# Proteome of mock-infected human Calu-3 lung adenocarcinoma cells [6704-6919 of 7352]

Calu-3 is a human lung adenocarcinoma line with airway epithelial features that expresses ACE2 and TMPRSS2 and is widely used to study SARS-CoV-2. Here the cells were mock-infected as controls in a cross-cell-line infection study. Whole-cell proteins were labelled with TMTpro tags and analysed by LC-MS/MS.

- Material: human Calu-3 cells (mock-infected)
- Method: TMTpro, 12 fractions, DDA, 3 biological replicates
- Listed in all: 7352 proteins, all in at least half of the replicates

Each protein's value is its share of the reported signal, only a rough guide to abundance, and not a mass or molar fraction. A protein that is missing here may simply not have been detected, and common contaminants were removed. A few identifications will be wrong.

Rank,Symbol,Accession,Share (ppm)
6704,LIMD1,Q9UGP4,1.4
6705,TNRC18,O15417,1.4
6706,CASP10,Q92851,1.4
6707,CD99,P14209,1.4
6708,DVL3,Q92997,1.4
6709,NFKBIB,Q15653,1.4
6710,MVB12A,Q96EY5,1.4
6711,TTF1,Q15361,1.4
6712,SHPRH,Q149N8,1.4
6713,DTX2,Q86UW9,1.4
6714,SHARPIN,Q9H0F6,1.4
6715,ID1,P41134,1.4
6716,TRIM4,Q9C037,1.4
6717,TLK1,Q9UKI8,1.4
6718,TNIP1,Q15025,1.4
6719,CDC25C,P30307,1.4
6720,MRFAP1,Q9Y605,1.4
6721,ZC3H11B,A0A1B0GTU1,1.4
6722,HERC1,Q15751,1.4
6723,SLC26A6,Q9BXS9,1.4
6724,ZNF222,Q9UK12,1.4
6725,NETO2,Q8NC67,1.4
6726,DTNB,O60941,1.4
6727,AKAP11,Q9UKA4,1.4
6728,LIMK2,P53671,1.4
6729,RAC3,P60763,1.4
6730,ZNF276,Q8N554,1.4
6731,JRKL,Q9Y4A0,1.4
6732,ATAD2B,Q9ULI0,1.4
6733,IRAK1,P51617,1.4
6734,TUBGCP5,Q96RT8,1.4
6735,LAMA1,P25391,1.4
6736,NCOA4,Q13772,1.4
6737,XRCC3,O43542,1.4
6738,COMMD3,Q9UBI1,1.4
6739,FLRT3,Q9NZU0,1.4
6740,TRMT10A,Q8TBZ6,1.4
6741,TBC1D22B,Q9NU19,1.4
6742,RALGAPA2,Q2PPJ7,1.4
6743,ZC2HC1A,Q96GY0,1.4
6744,ZNF646,O15015,1.4
6745,SLC25A36,Q96CQ1,1.4
6746,RAB3B,P20337,1.4
6747,SLC12A3,P55017,1.4
6748,NEU3,Q9UQ49,1.4
6749,SETD6,Q8TBK2,1.4
6750,FRMD6,Q96NE9,1.4
6751,CTH,P32929,1.4
6752,BLTP3B,A0JNW5,1.4
6753,CPA2,P48052,1.4
6754,PALMD,Q9NP74,1.3
6755,R3HCC1L,Q7Z5L2,1.3
6756,INO80B,Q9C086,1.3
6757,MTSS1,O43312,1.3
6758,ERO1B,Q86YB8,1.3
6759,VPS13B,Q7Z7G8,1.3
6760,RAPGEF2,Q9Y4G8,1.3
6761,TADA2A,O75478,1.3
6762,FHIP2B,Q86V87,1.3
6763,TFDP2,Q14188,1.3
6764,ZNF131,P52739,1.3
6765,PRPF40B,Q6NWY9,1.3
6766,MRTFA,Q969V6,1.3
6767,CENPN,Q96H22,1.3
6768,STING1,Q86WV6,1.3
6769,SPC24,Q8NBT2,1.3
6770,ZBTB1,Q9Y2K1,1.3
6771,CBX2,Q14781,1.3
6772,KBTBD6,Q86V97,1.3
6773,PGM2L1,Q6PCE3,1.3
6774,SCNM1,Q9BWG6,1.3
6775,RNFT1,Q5M7Z0,1.3
6776,NOL4L,Q96MY1,1.3
6777,PCDHGB6,Q9Y5F9,1.3
6778,POLE4,Q9NR33,1.3
6779,ZNF219,Q9P2Y4,1.3
6780,L3HYPDH,Q96EM0,1.3
6781,SMURF2,Q9HAU4,1.3
6782,SP2,Q02086,1.3
6783,FBXL4,Q9UKA2,1.3
6784,SOX6,P35712,1.3
6785,GBP1,P32455,1.3
6786,ENTPD5,O75356,1.3
6787,RBM38,Q9H0Z9,1.3
6788,SNAPC3,Q92966,1.3
6789,UNC93B1,Q9H1C4,1.3
6790,GNPDA2,Q8TDQ7,1.3
6791,MYO9A,B2RTY4,1.3
6792,TRAF3IP2,O43734,1.3
6793,AKAP10,O43572,1.2
6794,KIAA1191,Q96A73,1.2
6795,MYH7B,A7E2Y1,1.2
6796,PAGR1,Q9BTK6,1.2
6797,TTMP,Q5BVD1,1.2
6798,TRIM41,Q8WV44,1.2
6799,PPTC7,Q8NI37,1.2
6800,GLIPR2,Q9H4G4,1.2
6801,MINDY3,Q9H8M7,1.2
6802,RFX7,Q2KHR2,1.2
6803,FRMD5,Q7Z6J6,1.2
6804,SRSF8,Q9BRL6,1.2
6805,MDP1,Q86V88,1.2
6806,KCTD9,Q7L273,1.2
6807,RBBP8NL,Q8NC74,1.2
6808,SLC31A1,O15431,1.2
6809,RNASEL,Q05823,1.2
6810,FUT11,Q495W5,1.2
6811,CHKB,Q9Y259,1.2
6812,IFT27,Q9BW83,1.2
6813,PJA2,O43164,1.2
6814,THTPA,Q9BU02,1.2
6815,FRS2,Q8WU20,1.2
6816,STK17B,O94768,1.2
6817,ITFG2,Q969R8,1.2
6818,ZNF761,Q86XN6,1.2
6819,NDOR1,Q9UHB4,1.2
6820,MAP4K2,Q12851,1.2
6821,TRIM11,Q96F44,1.2
6822,DGCR8,Q8WYQ5,1.2
6823,FBXO17,Q96EF6,1.2
6824,MBTD1,Q05BQ5,1.2
6825,TMEM39B,Q9GZU3,1.2
6826,CRADD,P78560,1.2
6827,C2CD2,Q9Y426,1.2
6828,SMARCD3,Q6STE5,1.2
6829,METTL5,Q9NRN9,1.2
6830,WDR91,A4D1P6,1.2
6831,ASTE1,Q2TB18,1.2
6832,RNF141,Q8WVD5,1.2
6833,FGFR3,P22607,1.1
6834,ZMYM1,Q5SVZ6,1.1
6835,UBE2L5,A0A1B0GUS4,1.1
6836,RELB,Q01201,1.1
6837,PPP2R5B,Q15173,1.1
6838,GMIP,Q9P107,1.1
6839,KNL1,Q8NG31,1.1
6840,BRF1,Q92994,1.1
6841,DEPDC5,O75140,1.1
6842,TMEM102,Q8N9M5,1.1
6843,STXBP5,Q5T5C0,1.1
6844,HFE,Q30201,1.1
6845,HASPIN,Q8TF76,1.1
6846,KANSL1,Q7Z3B3,1.1
6847,PDK2,Q15119,1.1
6848,FZD7,O75084,1.1
6849,LSM5,Q9Y4Y9,1.1
6850,GIT2,Q14161,1.1
6851,KRTCAP3,Q53RY4,1.1
6852,GON4L,Q3T8J9,1.1
6853,CAMSAP1,Q5T5Y3,1.1
6854,SLC36A1,Q7Z2H8,1.1
6855,MED18,Q9BUE0,1.1
6856,SESTD1,Q86VW0,1.1
6857,TCF7,P36402,1.1
6858,SLC23A2,Q9UGH3,1.1
6859,RCHY1,Q96PM5,1.1
6860,GPCPD1,Q9NPB8,1.1
6861,POLR3H,Q9Y535,1.1
6862,STXBP4,Q6ZWJ1,1.1
6863,ANKRD13A,Q8IZ07,1.1
6864,SH2D3A,Q9BRG2,1.1
6865,UBAC1,Q9BSL1,1.1
6866,HLA-F,P30511,1.1
6867,SLC35B3,Q9H1N7,1.1
6868,L3MBTL2,Q969R5,1.1
6869,SIDT2,Q8NBJ9,1.1
6870,GNPTG,Q9UJJ9,1.1
6871,CGNL1,Q0VF96,1.1
6872,POLE2,P56282,1.1
6873,EFHD1,Q9BUP0,1.1
6874,TMPPE,Q6ZT21,1.1
6875,MCTP2,Q6DN12,1.1
6876,SIX5,Q8N196,1.1
6877,MINDY2,Q8NBR6,1.1
6878,PYROXD1,Q8WU10,1.1
6879,IFNGR1,P15260,1.1
6880,ZFPM1,Q8IX07,1.1
6881,APBB2,Q92870,1.1
6882,TASP1,Q9H6P5,1.1
6883,TSC22D1,Q15714,1.1
6884,CDCA7,Q9BWT1,1.1
6885,HES1,Q14469,1.1
6886,SLC25A33,Q9BSK2,1.1
6887,PADI2,Q9Y2J8,1.1
6888,TARBP1,Q13395,1
6889,ENTPD7,Q9NQZ7,1
6890,ATXN7,O15265,1
6891,GMEB1,Q9Y692,1
6892,DDX60,Q8IY21,1
6893,PARP10,Q53GL7,1
6894,SLC25A16,P16260,1
6895,DNLZ,Q5SXM8,1
6896,MTRF1L,Q9UGC7,1
6897,TPST2,O60704,1
6898,SLFN11,Q7Z7L1,1
6899,ENTPD4,Q9Y227,1
6900,HAL,P42357,1
6901,ZBTB34,Q8NCN2,1
6902,CYP4V2,Q6ZWL3,1
6903,ABCA1,O95477,1
6904,CTAGE1,Q96RT6,1
6905,PROS1,P07225,1
6906,ST7,Q9NRC1,1
6907,P3H3,Q8IVL6,1
6908,KCTD15,Q96SI1,1
6909,TGFBR2,P37173,1
6910,COP1,Q8NHY2,1
6911,RALGPS2,Q86X27,1
6912,GIGYF1,O75420,0.99
6913,TMEM94,Q12767,0.99
6914,TANGO6,Q9C0B7,0.99
6915,CKS2,P33552,0.99
6916,MEIS2,O14770,0.99
6917,PLEKHJ1,Q9NW61,0.99
6918,RNF126,Q9BV68,0.99
6919,TNRC6A,Q8NDV7,0.98